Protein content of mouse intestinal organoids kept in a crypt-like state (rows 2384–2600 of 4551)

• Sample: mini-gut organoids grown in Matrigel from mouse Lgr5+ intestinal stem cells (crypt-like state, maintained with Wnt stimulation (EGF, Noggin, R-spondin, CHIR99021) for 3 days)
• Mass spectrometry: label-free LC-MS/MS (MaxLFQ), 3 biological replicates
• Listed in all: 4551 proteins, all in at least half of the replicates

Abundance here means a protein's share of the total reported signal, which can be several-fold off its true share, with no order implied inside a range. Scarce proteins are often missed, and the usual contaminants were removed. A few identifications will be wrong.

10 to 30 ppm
{"Gene name": "Aatf", "Protein": "Protein AATF"}
{"Gene name": "Abhd12", "Protein": "Lysophosphatidylserine lipase ABHD12"}
{"Gene name": "Abracl", "Protein": "Costars family protein ABRACL"}
{"Gene name": "Abraxas2", "Protein": "BRISC complex subunit Abraxas 2"}
{"Gene name": "Actr1b", "Protein": "Beta-centractin"}
{"Gene name": "Afg3l1", "Protein": "Mitochondrial inner membrane m-AAA protease component AFG3L1"}
{"Gene name": "Alg2", "Protein": "Alpha-1,3/1,6-mannosyltransferase ALG2"}
{"Gene name": "Amdhd2", "Protein": "N-acetylglucosamine-6-phosphate deacetylase"}
{"Gene name": "Anks4b", "Protein": "Ankyrin repeat and SAM domain-containing protein 4B"}
{"Gene name": "Ap3m1", "Protein": "AP-3 complex subunit mu-1"}
{"Gene name": "Ap4m1", "Protein": "AP-4 complex subunit mu-1"}
{"Gene name": "Arfgap2", "Protein": "ADP-ribosylation factor GTPase-activating protein 2"}
{"Gene name": "Arpin", "Protein": "Arpin"}
{"Gene name": "Atp1b3", "Protein": "Sodium/potassium-transporting ATPase subunit beta-3"}
{"Gene name": "Atp6ap2", "Protein": "Renin receptor"}
{"Gene name": "Atp6v0a1", "Protein": "V-type proton ATPase 116 kDa subunit a 1"}
{"Gene name": "Bcl2l13", "Protein": "Bcl-2-like protein 13"}
{"Gene name": "Brox", "Protein": "BRO1 domain-containing protein BROX"}
{"Gene name": "Bud31", "Protein": "Protein BUD31 homolog"}
{"Gene name": "Calml4", "Protein": "Calmodulin-like protein 4"}
{"Gene name": "Camk1d", "Protein": "Calcium/calmodulin-dependent protein kinase type 1D"}
{"Gene name": "Carhsp1", "Protein": "Calcium-regulated heat stable protein 1"}
{"Gene name": "Cdc23", "Protein": "Cell division cycle protein 23 homolog"}
{"Gene name": "Cdc42bpb", "Protein": "Serine/threonine-protein kinase MRCK beta"}
{"Gene name": "Cdk11b", "Protein": "Cyclin-dependent kinase 11B"}
{"Gene name": "Cdk9", "Protein": "Cyclin-dependent kinase 9"}
{"Gene name": "Cept1", "Protein": "Choline/ethanolaminephosphotransferase 1"}
{"Gene name": "Ces1f", "Protein": "Carboxylesterase 1F"}
{"Gene name": "Chlsn", "Protein": "Cholesin"}
{"Gene name": "Ciapin1", "Protein": "Anamorsin"}
{"Gene name": "Cnp", "Protein": "2',3'-cyclic-nucleotide 3'-phosphodiesterase"}
{"Gene name": "Cnpy3", "Protein": "Protein canopy homolog 3"}
{"Gene name": "Cox15", "Protein": "Heme A synthase COX15"}
{"Gene name": "Creb1", "Protein": "Cyclic AMP-responsive element-binding protein 1"}
{"Gene name": "Crkl", "Protein": "Crk-like protein"}
{"Gene name": "Cul5", "Protein": "Cullin-5"}
{"Gene name": "Dag1", "Protein": "Dystroglycan 1"}
{"Gene name": "Dcaf13", "Protein": "DDB1- and CUL4-associated factor 13"}
{"Gene name": "Dcaf7", "Protein": "DDB1- and CUL4-associated factor 7"}
{"Gene name": "Dctn4", "Protein": "Dynactin subunit 4"}
{"Gene name": "Ddx24", "Protein": "ATP-dependent RNA helicase DDX24"}
{"Gene name": "Ddx51", "Protein": "ATP-dependent RNA helicase DDX51"}
{"Gene name": "Ddx52", "Protein": "Probable ATP-dependent RNA helicase DDX52"}
{"Gene name": "Ddx54", "Protein": "ATP-dependent RNA helicase DDX54"}
{"Gene name": "Derl1", "Protein": "Derlin-1"}
{"Gene name": "Dido1", "Protein": "Death-inducer obliterator 1"}
{"Gene name": "Dis3l2", "Protein": "DIS3-like exonuclease 2"}
{"Gene name": "Dnajb12", "Protein": "DnaJ homolog subfamily B member 12"}
{"Gene name": "Ecsit", "Protein": "Evolutionarily conserved signaling intermediate in Toll pathway, mitochondrial"}
{"Gene name": "Elovl1", "Protein": "Very long chain fatty acid elongase 1"}
{"Gene name": "Elp3", "Protein": "Elongator complex protein 3"}
{"Gene name": "Esrp1", "Protein": "Epithelial splicing regulatory protein 1"}
{"Gene name": "Exosc7", "Protein": "Exosome complex exonuclease RRP42"}
{"Gene name": "Exosc8", "Protein": "Exosome complex component RRP43"}
{"Gene name": "Exosc9", "Protein": "Exosome complex component RRP45"}
{"Gene name": "Fam107b", "Protein": "Protein FAM107B"}
{"Gene name": "Fam234a", "Protein": "Protein FAM234A"}
{"Gene name": "Fbxo22", "Protein": "F-box only protein 22"}
{"Gene name": "Fdxr", "Protein": "NADPH:adrenodoxin oxidoreductase, mitochondrial"}
{"Gene name": "Fech", "Protein": "Ferrochelatase, mitochondrial"}
{"Gene name": "Fkbp11", "Protein": "Peptidyl-prolyl cis-trans isomerase FKBP11"}
{"Gene name": "Gaa", "Protein": "Lysosomal alpha-glucosidase"}
{"Gene name": "Gnl2", "Protein": "Nucleolar GTP-binding protein 2"}
{"Gene name": "Gnpnat1", "Protein": "Glucosamine 6-phosphate N-acetyltransferase"}
{"Gene name": "Gphn", "Protein": "Gephyrin"}
{"Gene name": "Gpx1", "Protein": "Glutathione peroxidase 1"}
{"Gene name": "Gpx4", "Protein": "Phospholipid hydroperoxide glutathione peroxidase GPX4"}
{"Gene name": "Grb7", "Protein": "Growth factor receptor-bound protein 7"}
{"Gene name": "Grwd1", "Protein": "Glutamate-rich WD repeat-containing protein 1"}
{"Gene name": "Hbs1l", "Protein": "HBS1-like protein"}
{"Gene name": "Hdgfl2", "Protein": "Hepatoma-derived growth factor-related protein 2"}
{"Gene name": "Helz2", "Protein": "3'-5' exoribonuclease HELZ2"}
{"Gene name": "Hexim1", "Protein": "Protein HEXIM1"}
{"Gene name": "Higd2a", "Protein": "HIG1 domain family member 2A"}
{"Gene name": "Hsdl2", "Protein": "Hydroxysteroid dehydrogenase-like protein 2"}
{"Gene name": "Hspbp1", "Protein": "Hsp70-binding protein 1"}
{"Gene name": "Ilkap", "Protein": "Integrin-linked kinase-associated serine/threonine phosphatase 2C"}
{"Gene name": "Imp3", "Protein": "U3 small nucleolar ribonucleoprotein protein IMP3"}
{"Gene name": "Irf2bp1", "Protein": "Interferon regulatory factor 2-binding protein 1"}
{"Gene name": "Irgm1", "Protein": "Immunity-related GTPase family M protein 1"}
{"Gene name": "Isoc1", "Protein": "Isochorismatase domain-containing protein 1"}
{"Gene name": "Itgb6", "Protein": "Integrin beta-6"}
{"Gene name": "Jagn1", "Protein": "Protein jagunal homolog 1"}
{"Gene name": "Kdsr", "Protein": "3-ketodihydrosphingosine reductase"}
{"Gene name": "Kif1c", "Protein": "Kinesin-like protein KIF1C"}
{"Gene name": "Kif23", "Protein": "Kinesin-like protein KIF23"}
{"Gene name": "L2hgdh", "Protein": "L-2-hydroxyglutarate dehydrogenase, mitochondrial"}
{"Gene name": "Lias", "Protein": "Lipoyl synthase, mitochondrial"}
{"Gene name": "Limk2", "Protein": "LIM domain kinase 2"}
{"Gene name": "Lnpk", "Protein": "Endoplasmic reticulum junction formation protein lunapark"}
{"Gene name": "Lsm3", "Protein": "U6 snRNA-associated Sm-like protein LSm3"}
{"Gene name": "Luc7l", "Protein": "Putative RNA-binding protein Luc7-like 1"}
{"Gene name": "Lxn", "Protein": "Latexin"}
{"Gene name": "Map1s", "Protein": "Microtubule-associated protein 1S"}
{"Gene name": "Map2k4", "Protein": "Dual specificity mitogen-activated protein kinase kinase 4"}
{"Gene name": "Mars2", "Protein": "Methionine--tRNA ligase, mitochondrial"}
{"Gene name": "Mdc1", "Protein": "Mediator of DNA damage checkpoint protein 1"}
{"Gene name": "Mgat4a", "Protein": "Alpha-1,3-mannosyl-glycoprotein 4-beta-N-acetylglucosaminyltransferase A"}
{"Gene name": "Mical1", "Protein": "[F-actin]-monooxygenase MICAL1"}
{"Gene name": "Mmgt1", "Protein": "ER membrane protein complex subunit 5"}
{"Gene name": "Mob4", "Protein": "MOB-like protein phocein"}
{"Gene name": "Mre11", "Protein": "Double-strand break repair protein MRE11"}
{"Gene name": "Mrpl18", "Protein": "Large ribosomal subunit protein uL18m"}
{"Gene name": "Mrpl32", "Protein": "Large ribosomal subunit protein bL32m"}
{"Gene name": "Mrpl48", "Protein": "Large ribosomal subunit protein mL48"}
{"Gene name": "Mrps10", "Protein": "Small ribosomal subunit protein uS10m"}
{"Gene name": "Mrps18a", "Protein": "Large ribosomal subunit protein mL66"}
{"Gene name": "Mrrf", "Protein": "Ribosome-recycling factor, mitochondrial"}
{"Gene name": "Msto1", "Protein": "Protein misato homolog 1"}
{"Gene name": "Mta1", "Protein": "Metastasis-associated protein MTA1"}
{"Gene name": "Mtnd4", "Protein": "NADH-ubiquinone oxidoreductase chain 4"}
{"Gene name": "Napg", "Protein": "Gamma-soluble NSF attachment protein"}
{"Gene name": "Ncbp2", "Protein": "Nuclear cap-binding protein subunit 2"}
{"Gene name": "Ndufaf7", "Protein": "Protein arginine methyltransferase NDUFAF7, mitochondrial"}
{"Gene name": "Ndufb1", "Protein": "NADH dehydrogenase [ubiquinone] 1 beta subcomplex subunit 1"}
{"Gene name": "Nelfb", "Protein": "Negative elongation factor B"}
{"Gene name": "Nit2", "Protein": "Omega-amidase NIT2"}
{"Gene name": "Nlrp6", "Protein": "NACHT, LRR and PYD domains-containing protein 6"}
{"Gene name": "Nme3", "Protein": "Nucleoside diphosphate kinase 3"}
{"Gene name": "Nmes1", "Protein": "Normal mucosa of esophagus-specific gene 1 protein"}
{"Gene name": "Nol11", "Protein": "Nucleolar protein 11"}
{"Gene name": "Nop16", "Protein": "Nucleolar protein 16"}
{"Gene name": "Nploc4", "Protein": "Nuclear protein localization protein 4 homolog"}
{"Gene name": "Nudcd1", "Protein": "NudC domain-containing protein 1"}
{"Gene name": "Nup43", "Protein": "Nucleoporin Nup43"}
{"Gene name": "Os9", "Protein": "Protein OS-9"}
{"Gene name": "P4ha1", "Protein": "Prolyl 4-hydroxylase subunit alpha-1"}
{"Gene name": "Paf1", "Protein": "RNA polymerase II-associated factor 1 homolog"}
{"Gene name": "Pak4", "Protein": "Serine/threonine-protein kinase PAK 4"}
{"Gene name": "Parva", "Protein": "Alpha-parvin"}
{"Gene name": "Pbk", "Protein": "Lymphokine-activated killer T-cell-originated protein kinase"}
{"Gene name": "Pcid2", "Protein": "PCI domain-containing protein 2"}
{"Gene name": "Pcm1", "Protein": "Pericentriolar material 1 protein"}
{"Gene name": "Pdcl3", "Protein": "Phosducin-like protein 3"}
{"Gene name": "Pecr", "Protein": "Peroxisomal trans-2-enoyl-CoA reductase"}
{"Gene name": "Pef1", "Protein": "Peflin"}
{"Gene name": "Pex19", "Protein": "Peroxisomal biogenesis factor 19"}
{"Gene name": "Pfdn5", "Protein": "Prefoldin subunit 5"}
{"Gene name": "Pin4", "Protein": "Peptidyl-prolyl cis-trans isomerase NIMA-interacting 4"}
{"Gene name": "Pofut1", "Protein": "GDP-fucose protein O-fucosyltransferase 1"}
{"Gene name": "Pogz", "Protein": "Pogo transposable element with ZNF domain"}
{"Gene name": "Polr1c", "Protein": "DNA-directed RNA polymerases I and III subunit RPAC1"}
{"Gene name": "Ppcs", "Protein": "Phosphopantothenate--cysteine ligase"}
{"Gene name": "Ppih", "Protein": "Peptidyl-prolyl cis-trans isomerase H"}
{"Gene name": "Ppm1b", "Protein": "Protein phosphatase 1B"}
{"Gene name": "Ppp1r2", "Protein": "Protein phosphatase inhibitor 2"}
{"Gene name": "Ppp2r5c", "Protein": "Serine/threonine-protein phosphatase 2A 56 kDa regulatory subunit gamma isoform"}
{"Gene name": "Ppp4c", "Protein": "Serine/threonine-protein phosphatase 4 catalytic subunit"}
{"Gene name": "Ppp4r2", "Protein": "Serine/threonine-protein phosphatase 4 regulatory subunit 2"}
{"Gene name": "Ppp6r1", "Protein": "Serine/threonine-protein phosphatase 6 regulatory subunit 1"}
{"Gene name": "Prim1", "Protein": "DNA primase small subunit"}
{"Gene name": "Prim2", "Protein": "DNA primase large subunit"}
{"Gene name": "Prkar1a", "Protein": "cAMP-dependent protein kinase type I-alpha regulatory subunit"}
{"Gene name": "Prkca", "Protein": "Protein kinase C alpha type"}
{"Gene name": "Prkci", "Protein": "Protein kinase C iota type"}
{"Gene name": "Prkra", "Protein": "Interferon-inducible double-stranded RNA-dependent protein kinase activator A"}
{"Gene name": "Prp4k", "Protein": "Serine/threonine-protein kinase PRP4 homolog"}
{"Gene name": "Prpsap2", "Protein": "Phosphoribosyl pyrophosphate synthase-associated protein 2"}
{"Gene name": "Prrc1", "Protein": "Protein PRRC1"}
{"Gene name": "Prxl2b", "Protein": "Prostamide/prostaglandin F synthase"}
{"Gene name": "Psme4", "Protein": "Proteasome activator complex subunit 4"}
{"Gene name": "Rab5a", "Protein": "Ras-related protein Rab-5A"}
{"Gene name": "Rbbp5", "Protein": "Retinoblastoma-binding protein 5"}
{"Gene name": "Rbm12", "Protein": "RNA-binding protein 12"}
{"Gene name": "Rbm26", "Protein": "RNA-binding protein 26"}
{"Gene name": "Rbp2", "Protein": "Retinol-binding protein 2"}
{"Gene name": "Rbx1", "Protein": "E3 ubiquitin-protein ligase RBX1"}
{"Gene name": "Rhot1", "Protein": "Mitochondrial Rho GTPase 1"}
{"Gene name": "Rmdn3", "Protein": "Regulator of microtubule dynamics protein 3"}
{"Gene name": "Rpa3", "Protein": "Replication protein A 14 kDa subunit"}
{"Gene name": "Rpp30", "Protein": "Ribonuclease P protein subunit p30"}
{"Gene name": "Safb2", "Protein": "Scaffold attachment factor B2"}
{"Gene name": "Sar1a", "Protein": "Small COPII coat GTPase SAR1A"}
{"Gene name": "Selenoi", "Protein": "Ethanolaminephosphotransferase 1"}
{"Gene name": "Sepsecs", "Protein": "O-phosphoseryl-tRNA(Sec) selenium transferase"}
{"Gene name": "Serf2", "Protein": "Small EDRK-rich factor 2"}
{"Gene name": "Sf3b5", "Protein": "Splicing factor 3B subunit 5"}
{"Gene name": "Sgo1", "Protein": "Shugoshin 1"}
{"Gene name": "Slc12a7", "Protein": "Solute carrier family 12 member 7"}
{"Gene name": "Smad2", "Protein": "Mothers against decapentaplegic homolog 2"}
{"Gene name": "Smap1", "Protein": "Stromal membrane-associated protein 1"}
{"Gene name": "Snx12", "Protein": "Sorting nexin-12"}
{"Gene name": "Srsf4", "Protein": "Serine/arginine-rich splicing factor 4"}
{"Gene name": "Stx5", "Protein": "Syntaxin-5"}
{"Gene name": "Sun1", "Protein": "SUN domain-containing protein 1"}
{"Gene name": "Suz12", "Protein": "Polycomb protein Suz12"}
{"Gene name": "Tacc3", "Protein": "Transforming acidic coiled-coil-containing protein 3"}
{"Gene name": "Tbcb", "Protein": "Tubulin-folding cofactor B"}
{"Gene name": "Tbl1x", "Protein": "F-box-like/WD repeat-containing protein TBL1X"}
{"Gene name": "Thbs1", "Protein": "Thrombospondin-1"}
{"Gene name": "Thoc5", "Protein": "THO complex subunit 5 homolog"}
{"Gene name": "Thoc6", "Protein": "THO complex subunit 6 homolog"}
{"Gene name": "Timm17a", "Protein": "Mitochondrial import inner membrane translocase subunit Tim17-A"}
{"Gene name": "Timm8b", "Protein": "Mitochondrial import inner membrane translocase subunit Tim8 B"}
{"Gene name": "Tmem109", "Protein": "Voltage-gated monoatomic cation channel TMEM109"}
{"Gene name": "Tmem205", "Protein": "Transmembrane protein 205"}
{"Gene name": "Tmx3", "Protein": "Protein disulfide-isomerase TMX3"}
{"Gene name": "Tra2a", "Protein": "Transformer-2 protein homolog alpha"}
{"Gene name": "Trmt6", "Protein": "tRNA (adenine(58)-N(1))-methyltransferase non-catalytic subunit TRM6"}
{"Gene name": "Tut7", "Protein": "Terminal uridylyltransferase 7"}
{"Gene name": "Txlna", "Protein": "Alpha-taxilin"}
{"Gene name": "Uap1", "Protein": "UDP-N-acetylhexosamine pyrophosphorylase"}
{"Gene name": "Ube2c", "Protein": "Ubiquitin-conjugating enzyme E2 C"}
{"Gene name": "Ube2z", "Protein": "Ubiquitin-conjugating enzyme E2 Z"}
{"Gene name": "Ubqln2", "Protein": "Ubiquilin-2"}
{"Gene name": "Ufsp2", "Protein": "Ufm1-specific protease 2"}
{"Gene name": "Ugt1a1", "Protein": "UDP-glucuronosyltransferase 1A1"}
{"Gene name": "Usp4", "Protein": "Ubiquitin carboxyl-terminal hydrolase 4"}
{"Gene name": "Utp11", "Protein": "Probable U3 small nucleolar RNA-associated protein 11"}
{"Gene name": "Vmp1", "Protein": "Vacuole membrane protein 1"}
{"Gene name": "Vps25", "Protein": "Vacuolar protein-sorting-associated protein 25"}
{"Gene name": "Vta1", "Protein": "Vacuolar protein sorting-associated protein VTA1 homolog"}
{"Gene name": "Wasl", "Protein": "Actin nucleation-promoting factor WASL"}
{"Gene name": "Xylb", "Protein": "Xylulose kinase"}
{"Gene name": "Yes1", "Protein": "Tyrosine-protein kinase Yes"}
{"Gene name": "Zcchc8", "Protein": "Zinc finger CCHC domain-containing protein 8"}
{"Gene name": "Zg16", "Protein": "Zymogen granule membrane protein 16"}